Homo sapiens CD93 (Complement component C1q receptor)

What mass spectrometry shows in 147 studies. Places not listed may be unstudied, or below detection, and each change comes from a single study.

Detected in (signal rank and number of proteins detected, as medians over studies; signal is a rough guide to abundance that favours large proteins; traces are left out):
• blood outgrowth endothelial cells | no. 360 of 8300 (1 study)
• endothelial colony forming cells | no. 430 of 8300 (1 study)
• cardiac endothelial cells | no. 430 of 8400 (1 study)
• lung endothelial cells | no. 450 of 8500 (1 study)
• kidney endothelial cells | no. 540 of 8500 (1 study)
• DKFZ-BT40 cells | no. 500 of 5600 (1 study)
• brain endothelial cells | no. 640 of 8500 (1 study)
• parietal cortex | no. 460 of 3700 (1 study)
• amniotic fluid | no. 320 of 1800 (1 study)
• liver endothelial cells | no. 700 of 8400 (1 study)
• BT40 cells | no. 610 of 4600 (1 study)
• HUVEC | no. 800 of 6500 (5 studies, 520 to 5500)
• aortic endothelial cells | no. 810 of 6100 (2 studies, 790 to 830)
• placenta barrier model | no. 990 of 7000 (1 study)
• temporal lobe | no. 740 of 3800 (1 study)
• blood neutrophils | no. 780 of 3500 (10 studies, middle half 630 to 1200)
• OCI cells | no. 750 of 2900 (1 study)
• blood plasma | no. 370 of 710 (6 studies, 330 to 630)
• bronchoalveolar lavage fluid | no. 630 of 2000 (1 study)
• iPSC-derived endothelial cells | no. 1200 of 6700 (1 study)
• drain fluid | no. 560 of 1500 (1 study)
• umbilical vein endothelial cells | no. 1100 of 5400 (5 studies, 910 to 1600)
• brain microvascular endothelial cells | no. 1300 of 6500 (2 studies, 760 to 1800)
• U937 cells | no. 1200 of 5400 (6 studies, 630 to 1900)
• medulla oblongata | no. 870 of 2900 (1 study)
• thoracic aorta | no. 1400 of 6800 (1 study)
• lung | no. 1300 of 5800 (5 studies, 680 to 5400)
• lung microvascular endothelial cells | no. 1200 of 4600 (1 study)
• surgical drain fluid | no. 760 of 1700 (1 study)
• subcutaneous adipose tissue | no. 1300 of 4800 (2 studies, 640 to 2000)
• placenta | no. 910 of 2000 (2 studies, 860 to 960)
• urine | no. 750 of 1300 (4 studies, 540 to 1500)
• OCI-AML3 cells | no. 1500 of 4300 (1 study)
• coronary artery endothelial cells | no. 1600 of 4800 (2 studies, 1100 to 2100)
• skull bone marrow | no. 1600 of 4300 (1 study)
• endothelial cells | no. 1600 of 4300 (1 study)
• breast | no. 2100 of 7300 (1 study)
• cerebrospinal fluid | no. 960 of 1500 (2 studies, 860 to 1100)
• dermal lymphatic endothelial cells | no. 1800 of 4600 (1 study)
• left ventricle | no. 1900 of 5000 (5 studies, 1800 to 2600)
• colorectal tumor | no. 2900 of 10000 (1 study)
• U1 cells (Homo sapiens with Human immunodeficiency virus 1) | no. 2300 of 6400 (1 study)
• seminal vesicle | no. 1300 of 1800 (1 study)
• heart | no. 2000 of 4300 (2 studies)
• skin | no. 2200 of 5400 (1 study)
• femoral artery | no. 1800 of 3600 (1 study)
• neutrophils | no. 1800 of 3200 (3 studies, 950 to 2400)
• skeletal muscle | no. 1900 of 3400 (4 studies, 1100 to 2900)
• monocytes | no. 1900 of 3400 (2 studies, 1500 to 2200)
• left atrium | no. 2400 of 5300 (1 study)
• cerebellum | no. 2100 of 3900 (1 study)
• meninges | no. 1900 of 3100 (1 study)
• pelvis | no. 2500 of 5400 (1 study)
• KG-1a cells | no. 2600 of 6000 (1 study)
• right atrium | no. 2500 of 5200 (2 studies, 2200 to 2700)
• lung tumor | no. 2300 of 4700 (1 study)
• placental villi | no. 2000 of 3200 (1 study)
• interventricular septum | no. 2600 of 5400 (1 study)
• low-density neutrophils | no. 2000 of 3200 (1 study)
• pelvis bone marrow | no. 2600 of 5500 (1 study)
• pancreatic islets | no. 3000 of 6900 (1 study)
• DKFZ-BT66 cells | no. 2700 of 5700 (1 study)
• skull | no. 2400 of 4200 (2 studies, 1700 to 3000)
• placental villi (Homo sapiens with Zika virus) | no. 2100 of 3200 (1 study)
• NB4 cells | no. 2300 of 3800 (1 study)
• paraganglioma | no. 2200 of 3500 (1 study)
• pancreatic tumor | no. 3500 of 8200 (2 studies, 2400 to 4600)
• peripheral blood AML blasts | no. 2900 of 5500 (1 study)
• intermediate monocytes | no. 2500 of 4100 (1 study)
• synovial membrane | no. 3300 of 7000 (1 study)
• kidney | no. 2500 of 3800 (2 studies, 2200 to 2800)
• vertebra bone marrow | no. 3000 of 5400 (1 study)
• myocardium | no. 3100 of 6000 (1 study)
• MM6 cells | no. 3100 of 5900 (1 study)
• OCI-AML2 cells | no. 3200 of 6100 (1 study)
• vertebra | no. 3100 of 5700 (1 study)
• Mono-Mac-6 cells | no. 3300 of 6000 (1 study)
• nasal mucosa | no. 2700 of 4000 (1 study)
• EA.hy926 cells | no. 3800 of 7900 (2 studies, 2200 to 5500)
• peripheral blood leukemia cells | no. 3200 of 5500 (1 study)
• right atrial appendage | no. 2700 of 3900 (1 study)
• kidney tubules | no. 3000 of 5000 (1 study)
• exocrine pancreas | no. 3600 of 6700 (1 study)
• MUTZ-3 cells | no. 2900 of 4200 (1 study)
• kidney cortex | no. 3600 of 6200 (1 study)
• soleus muscle | no. 3100 of 4700 (2 studies, 2400 to 3900)
• peripheral blood mononuclear cells | no. 3700 of 6100 (2 studies, 3500 to 4000)
• head and neck squamous cell carcinoma tumor | no. 4700 of 9200 (1 study)
• PL-21 cells | no. 3700 of 5700 (1 study)
• lentoid bodies | no. 4600 of 8700 (1 study)
• dermal microvascular endothelial cells | no. 4000 of 6500 (1 study)
• ovarian tumor | no. 4800 of 8900 (1 study)
• medulloblastoma | no. 4600 of 8200 (1 study)
• medulloblastoma tumor | no. 4700 of 8300 (1 study)
• pancreatic neuroendocrine neoplasm | no. 4700 of 7000 (1 study)
• melanoma | no. 4800 of 7300 (1 study)
• liver sinusoidal endothelial cells | no. 4700 of 6800 (1 study)
• lymphoma cell lines | no. 6300 of 9100 (1 study)
• Merkel cell carcinoma xenograft tumor (Homo sapiens with Mus musculus) | no. 7000 of 11000 (1 study)

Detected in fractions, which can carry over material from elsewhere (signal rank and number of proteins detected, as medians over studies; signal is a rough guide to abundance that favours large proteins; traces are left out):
• monocytes, cell surface | no. 28 of 500 (1 study)
• THP-1 cells, cell surface | no. 44 of 540 (1 study)
• REH cells, cell surface | no. 380 of 2300 (1 study)
• HUVEC, culture medium | no. 510 of 3100 (1 study)
• blood plasma, depleted of abundant proteins | no. 410 of 1600 (5 studies, 110 to 460)

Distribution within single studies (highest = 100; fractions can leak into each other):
• REH cells cell surface 100, SEM cells cell surface 26, SUP-B15 cells cell surface 19, TOM-1 cells cell surface 12, down to RS4;11 cells cell surface 9
• U-937 cells 100, KG-1a cells 15, MM6 cells 10, OCI-AML2 cells 10, down to KG-1 cells 1
• ALL-PO cells 100, NALM-16 cells 81, TALL-104 cells 56, MOLT-13 cells 41, down to Jurkat cells 6

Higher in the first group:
• TGS1 knockdown vs control shRNA, in human acute myeloid leukaemia cells: 2.3-fold (n=3)
• 4 months after COVID-19 vs acute phase, in serum from human adults depleted of abundant proteins: 2.3-fold (n=16)
• development group (neonates and infants) vs children and adults, in brain microvessels isolated from post-mortem human cortex: 2.7-fold (n=10)
• day 18 vs day 14 of differentiation, in iPSC-derived human kidney organoids, cellular fraction: quantified only in day 18 (n=3)
• hepatocellular carcinoma tumor vs adjacent non-tumor tissue, in liver tissue from patients with hepatocellular carcinoma: 2.1-fold (n=124)
• lymphocyte-rich hepatocellular carcinoma vs adjacent normal tissue, in formalin-fixed paraffin-embedded liver tissue from patients with hepatocellular carcinoma: 2.1-fold (n=13)
• prostratin vs untreated, in human U1 promonocytic cells latently infected with HIV-1: 2.4-fold (n=3)
• TNF plus Smac mimetic plus IDN-6556 (3 h) vs untreated, in culture supernatant of human U937 cells: 6.3-fold (n=4)
• CKD stage 5 vs healthy controls, in urine of adult people: 2.9-fold (n=6)
• CKD stage 5 vs CKD stage 1, in urine of adult people: 3.3-fold (n=9)
• recipients 4 weeks after transplantation vs donors before transplantation, in urine of people in living kidney transplantation: 5.1-fold (n=23)
• recipients 1 year after transplantation vs donors before transplantation, in urine of people in living kidney transplantation: 3.4-fold (n=4)

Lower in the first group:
• about 31-33 weeks vs about 26 weeks of gestation, in albumin-depleted amniotic fluid from pregnant women: 1.3-fold (n=7)
• chronic granulomatous disease vs healthy, in purified blood neutrophil granulocytes from humans: 1.8-fold (n=5)
• biliary atresia vs healthy controls, in blood plasma of infants: 3.2-fold (n=9)
• COVID-19 patients vs healthy controls, in high-abundance-protein-depleted serum from adult humans: 1.4-fold (n=7)
• 12 months of age vs 3 months of age, in serum from infants in a mother-infant cohort: 2.1-fold (n=22)
• triple-negative breast tumor vs matched adjacent non-tumor tissue, in surgically resected breast tissue from patients with triple-negative breast cancer: 1.6-fold (n=9)
• IFNα2a vs untreated, in cell surface-enriched proteins from primary human CD14+ monocytes cultured overnight: 3.5-fold (n=5)
• 1% O2 vs 20% O2 for 7 days, in primary human coronary artery endothelial cells cultured for 7 days: 2.2-fold (n=5)
• rosiglitazone vs solvent control, in adipocytes differentiated in culture from stromal vascular fraction cells of human subcutaneous adipose tissue: 2.5-fold (n=7)
• interferon gamma vs untreated, in cultured human umbilical vein endothelial cells: 1.8-fold (n=3)
• aortic valve stenosis vs mitral valve regurgitation, in left ventricular myocardial tissue of human adults: 1.6-fold (n=17)
• lung tumor vs normal tumor-adjacent tissue, in lung tissue of non-small cell lung cancer patients: 4.8-fold (n=25)
• 100 nM crenolanib vs DMSO control, in human MOLM-14 acute myeloid leukemia cells: 1.7-fold (n=3)
• crenolanib plus HPI-1 combination vs DMSO control, in human MOLM-14 acute myeloid leukemia cells: 1.8-fold (n=3)
• 100 nM crenolanib vs DMSO control, in extracellular vesicles secreted by human MOLM-14 acute myeloid leukemia cells: 2.3-fold (n=3)
• 10 nM crenolanib plus 50 nM HPI-1 vs DMSO control, in extracellular vesicles secreted by human MOLM-14 acute myeloid leukemia cells: 2.1-fold (n=3)
• IFNα2a vs untreated, in cell surface-enriched proteins from primary human pan-monocytes cultured overnight: 2.1-fold (n=2)
• MVA infection (4 h) vs mock-infected (4 h), in PMA-differentiated human THP-1 macrophages: 1.8-fold (n=2)
• MVA infection (12 h) vs mock-infected (12 h), in PMA-differentiated human THP-1 macrophages: 2.5-fold (n=2)
• MVA infection with cytosine arabinoside (12 h) vs mock-infected (12 h), in PMA-differentiated human THP-1 macrophages: 2.6-fold (n=2)
• heat-inactivated MVA (12 h) vs mock-infected (12 h), in PMA-differentiated human THP-1 macrophages: 1.6-fold (n=2)
• DON vs untreated, in human U1 promonocytic cells latently infected with HIV-1: 1.6-fold (n=3)
• DON plus prostratin vs untreated, in human U1 promonocytic cells latently infected with HIV-1: 1.4-fold (n=3)
• IDN-6556 added to TNF plus Smac mimetic (7 h), in culture supernatant of human U937 cells: 3.2-fold (n=4)
• DON vs untreated, in human U937 promonocytic cells: 1.9-fold (n=3)
• DON plus prostratin vs untreated, in human U937 promonocytic cells: 1.5-fold (n=3)

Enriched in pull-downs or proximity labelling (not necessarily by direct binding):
• mEGFP-SEC22B pull-down vs mEGFP alone pull-down, in GFP-Trap pull-downs from lentivirally transduced human HUVECs: 11-fold (n=3)

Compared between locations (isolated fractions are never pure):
• primary adipocytes vs stromal vascular fraction, in Homo sapiens: 1.7-fold lower (n=7)
• isolated cerebral vessels vs bulk cortical tissue, in cortical brain tissue of healthy adult humans: 3.1-fold higher (n=4)
• plasma membrane vs crude membrane in HBMEC/ciB cells, in Homo sapiens HBMEC/ciB cells: 2-fold higher (n=3)
• immortalized HCMEC/D3 cells vs primary HBMVEC, in Homo sapiens: 5.5-fold lower (n=3)
• low-density vs normal-density neutrophils, both from G-CSF-treated donors, in Homo sapiens: 3.5-fold lower (n=6)

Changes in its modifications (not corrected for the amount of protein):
• K619 ubiquitylation (GlyGly on lysine) (Q9NPY3): atrial fibrillation vs sinus rhythm, in left atrial appendage tissue of patients undergoing cardiac valve surgery: 2.8-fold higher (n=3)
• S501 phosphorylation (Q9NPY3): DYRK1A(WT)-SFB overexpression vs parental, in human RPE-1 retinal pigment epithelial cells: 1.3-fold higher (n=4)